**Fluvastatin effect on LPS plus IL-4 activated mouse splenic B cells in normal medium**

Purified mouse splenic B cells were pre-treated with fluvastatin before 24 hours of stimulation with lipopolysaccharide and interleukin-4, and compared with cells stimulated without the drug. Fluvastatin inhibits HMG-CoA reductase, cutting the cell's own production of mevalonate-derived cholesterol and of the isoprenoids used to prenylate small GTPases. The study links this pathway to the proliferation of activated B cells.

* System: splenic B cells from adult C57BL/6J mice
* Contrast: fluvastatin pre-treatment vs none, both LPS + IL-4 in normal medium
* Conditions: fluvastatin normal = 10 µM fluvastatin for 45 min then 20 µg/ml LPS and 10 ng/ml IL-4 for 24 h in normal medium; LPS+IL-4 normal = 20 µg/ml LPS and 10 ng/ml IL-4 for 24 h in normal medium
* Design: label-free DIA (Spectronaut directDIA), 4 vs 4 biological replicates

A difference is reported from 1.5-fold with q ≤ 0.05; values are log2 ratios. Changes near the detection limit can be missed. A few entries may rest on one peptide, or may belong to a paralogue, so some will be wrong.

Of 6705 proteins tested, 81 were higher and 139 lower in “fluvastatin normal” than in “LPS+IL-4 normal”.

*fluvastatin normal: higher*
Klf2 [Q60843]: +3.3; Acot11 [Q8VHQ9]: +2.6; Scd2 [P13011]: +2.6; Ndrg1 [Q62433]: +2.2; Tmem59 [Q9QY73]: +2.1; Adgre5 [Q9Z0M6]: +1.7; Jun [P05627]: +1.7; Hmgcr [Q01237]: +1.6; Slc1a4 [O35874]: +1.5; Sh3bp5 [Q9Z131]: +1.5; Dgka [O88673]: +1.5; Ndfip2 [Q91ZP6]: +1.4; Sell [P18337]: +1.4; Ms4a6c [Q99N08]: +1.4; Lrrc8c [Q8R502]: +1.3; Fam76a [Q922G2]: +1.3; Ldlr [P35951]: +1.3; Sqle [P52019]: +1.3; Dhcr24 [Q8VCH6]: +1.3; Emp3 [O35912]: +1.3; Gbp2 [Q9Z0E6]: +1.2; Ndfip1 [Q8R0W6]: +1.2; Clcn6 [O35454]: +1.2.
Niban1 [Q3UW53]: +1.2; Klf3 [Q60980]: +1.1; Mvd [Q99JF5]: +1.1; Hmgcs1 [Q8JZK9]: +1.1; Calcoco1 [Q8CGU1]: +1.1; Scpep1 [Q920A5]: +1.1; Lss [Q8BLN5]: +1.1; Adap1 [E9PY16]: +1.1; Nsdhl [Q9R1J0]: +1.1; Itm2b [O89051]: +1.1; Kras [P32883]: +1.0; Il2rg [P34902]: +1.0; Fry [E9Q8I9]: +1.0; Phf1 [Q9Z1B8]: +1.0; Cd55 [Q61475]: +1.0; Pycr1 [Q922W5]: +1.0; Rdh11 [Q9QYF1]: +1.0; Fdps [Q920E5]: +1.0; Cyp51a1 [Q8K0C4]: +0.9; Sft2d2 [Q8VD57]: +0.9; Fdft1 [P53798]: +0.9; Pmvk [Q9D1G2]: +0.9; Plec [Q9QXS1]: +0.9.
Asns [Q61024]: +0.8; Slc2a6 [Q3UDF0]: +0.8; Bcl2l11 [O54918]: +0.8; Cmtm7 [Q9ESD6]: +0.8; Aacs [Q9D2R0]: +0.8; Acat2 [Q8CAY6]: +0.8; Rasgrp2 [Q9QUG9]: +0.8; Sun1 [Q9D666]: +0.8; Plp2 [Q9R1Q7]: +0.8; Ahnak [E9Q616]: +0.8; Myadm [O35682]: +0.7; Fcer2 [P20693]: +0.7; Agpat4 [Q8K4X7]: +0.7; Plscr1 [Q9JJ00]: +0.7; Hsd17b7 [O88736]: +0.7; Dhcr7 [O88455]: +0.7; Ccdc71l [E9Q4T4]: +0.7; Bcl9l [Q67FY2]: +0.7; Stard4 [Q99JV5]: +0.7; Pnpla8 [Q8K1N1]: +0.7; Klf13 [Q9JJZ6]: +0.7; Msmo1 [Q9CRA4]: +0.7; Pck2 [Q8BH04]: +0.7.
Ezr [P26040]: +0.7; Erg28 [Q9ERY9]: +0.6; Dhrs7 [Q9CXR1]: +0.6; Acly [Q91V92]: +0.6; Slc38a2 [Q8CFE6]: +0.6; Acsl3 [Q9CZW4]: +0.6; Cant1 [Q8VCF1]: +0.6; Iqsec1 [Q8R0S2]: +0.6; Osbpl5 [Q9ER64]: +0.6; Nras [P08556]: +0.6; Cd83 [O88324]: +0.6; Hivep1 [Q03172]: +0.6.

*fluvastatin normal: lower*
Swi5 [Q8K3D3]: -3.7; Phkg2 [Q9DB30]: -2.5; Pask [Q8CEE6]: -2.4; Ppp1r16b [Q8VHQ3]: -2.2; Med28 [Q920D3]: -2.2; Taf10 [Q8K0H5]: -2.2; Mef2b [O55087]: -2.1; Cip2a [Q8BWY9]: -2.0; Hdhd5 [Q91WM2]: -1.9; Fancd2 [Q80V62]: -1.9; Dohh [Q99LN9]: -1.8; Spc25 [Q3UA16]: -1.8; Cdc6 [O89033]: -1.7; Sdhaf2 [Q8C6I2]: -1.7; Wee1 [P47810]: -1.6; Uxt [Q9WTZ0]: -1.6.
Pold4 [Q9CWP8]: -1.6; Ralgapa2 [A3KGS3]: -1.6; Kif20a [P97329]: -1.6; Gid8 [Q9D7M1]: -1.6; Polr2d [Q9D7M8]: -1.6; Cks1b [P61025]: -1.5; Mis12 [Q9CY25]: -1.4; Trmt112 [Q9DCG9]: -1.4; Espl1 [P60330]: -1.4; Timm9 [Q9WV98]: -1.4; Ttk [P35761]: -1.4; Dtl [Q3TLR7]: -1.3; Pole2 [O54956]: -1.3; Oas1a [P11928]: -1.3; Kif15 [Q6P9L6]: -1.3; Cdca2 [Q14B71]: -1.3.
Kntc1 [Q8C3Y4]: -1.3; Gtse1 [Q8R080]: -1.3; Ska3 [Q8C263]: -1.3; Nuf2 [Q99P69]: -1.2; Herc6 [F2Z461]: -1.2; Uncharacterized protein C15orf39 homolog (Q3TEI4): -1.2; Ptma [P26350]: -1.2; Tmsb4x [P20065]: -1.2; Mpeg1 [A1L314]: -1.2; Pfdn4 [E9Q6U4]: -1.2; Jpt1 [P97825]: -1.2; Mrfap1 [Q9CQL7]: -1.2; Gbp5 [Q8CFB4]: -1.1; Ifih1 [Q8R5F7]: -1.1; DSCC1 [Q14AI0]: -1.1; Diablo [Q9JIQ3]: -1.1.
Cep55 [Q8BT07]: -1.1; Erh [P84089]: -1.1; Plaat3 [Q8R3U1]: -1.0; Cyb5a [P56395]: -1.0; Mif [P34884]: -1.0; Commd8 [Q9CZG3]: -1.0; Herc1 [E9PZP8]: -1.0; Shcbp1 [Q9Z179]: -1.0; Bid [P70444]: -1.0; Cox5b [P19536]: -1.0; Grn [P28798]: -1.0; Supt7l [Q9CZV5]: -1.0; Oasl1 [Q8VI94]: -1.0; Uqcrh [P99028]: -1.0; Rab33b [O35963]: -0.9; Mms22l [B1AUR6]: -0.9.
Fcrl5 [Q68SN8]: -0.9; Clspn [Q80YR7]: -0.9; Pole [Q9WVF7]: -0.9; Bub1b [Q9Z1S0]: -0.9; Ubqln1 [Q8R317]: -0.9; Banf1 [O54962]: -0.9; Lgals9 [O08573]: -0.9; Ndufa4 [Q62425]: -0.9; Ubl4a [P21126]: -0.9; Bcl2a1 [Q07440]: -0.9; Chaf1b [Q9D0N7]: -0.9; Trex1 [Q91XB0]: -0.9; Ifit1 [Q64282]: -0.8; Dhx58 [Q99J87]: -0.8; Timm13 [P62075]: -0.8; Mzb1 [Q9D8I1]: -0.8.
Mrpl49 [Q9CQ40]: -0.8; Ercc6l [Q8BHK9]: -0.8; Kif20b [Q80WE4]: -0.8; Hddc2 [Q3SXD3]: -0.8; Adi1 [Q99JT9]: -0.8; Mtpn [P62774]: -0.8; Lsm7 [Q9CQQ8]: -0.8; Pmm1 [O35621]: -0.8; Dynll1 [P63168]: -0.8; Chtf18 [Q8BIW9]: -0.8; Atox1 [O08997]: -0.8; Mrpl50 [Q8VDT9]: -0.8; Ca13 [Q9D6N1]: -0.8; Timm10 [P62073]: -0.8; Srp9 [P49962]: -0.8; Nab1 [Q61122]: -0.8.
Ncaph [Q8C156]: -0.7; Ftl1 [P29391]: -0.7; Med30 [Q9CQI9]: -0.7; Pgrmc1 [O55022]: -0.7; Rad51ap1 [Q8C551]: -0.7; Rnf213 [E9Q555]: -0.7; Tyms [P07607]: -0.7; Top2a [Q01320]: -0.7; Rrn3 [B2RS91]: -0.7; Cdc45 [Q9Z1X9]: -0.7; Eif3k [Q9DBZ5]: -0.7; Pclaf [Q9CQX4]: -0.7; Tmem131l [Q3U3D7]: -0.7; Akap11 [E9Q777]: -0.7; Calm1/Calm2/Calm3 [P0DP26]: -0.7; Nudcd2 [Q9CQ48]: -0.7.
Focad [A2AKG8]: -0.7; Cope [O89079]: -0.7; Dr1 [Q91WV0]: -0.7; Rrm1 [P07742]: -0.7; B2m [P01887]: -0.6; Chaf1a [Q9QWF0]: -0.6; Ncapg2 [Q6DFV1]: -0.6; Mov10 [P23249]: -0.6; Isg15 [Q64339]: -0.6; Hells [Q60848]: -0.6; Sgta [Q8BJU0]: -0.6; Aldh7a1 [Q9DBF1]: -0.6; Dda1 [Q9D9Z5]: -0.6; Aasdhppt [Q9CQF6]: -0.6; Dlgap5 [Q8K4R9]: -0.6; Eif2ak2 [Q03963]: -0.6.
Hypk [Q9CR41]: -0.6; Pdcd5 [P56812]: -0.6; Dut [Q9CQ43]: -0.6; Rrm2 [P11157]: -0.6; Eif1 [P48024]: -0.6; Cdca7 [Q9D0M2]: -0.6; Blm [O88700]: -0.6; Skp1 [Q9WTX5]: -0.6; Rnaseh2c [Q9CQ18]: -0.6; Cdk4 [P30285]: -0.6; Rpsa [P14206]: -0.6.

The mevalonate and cholesterol pathway enzymes HMGCR, HMGCS1, MVD, SQLE and DHCR24 and the LDL receptor rise, a typical SREBP2 feedback response to statin treatment. At the same time, quiescence-associated proteins such as KLF2 and L-selectin go up while mitotic and DNA-replication proteins (CDC6, KIF20A, TTK, WEE1, TOP2A) go down. Much of the change therefore reflects cells held back in a less activated, less proliferative state, rather than a direct effect of the drug on each protein.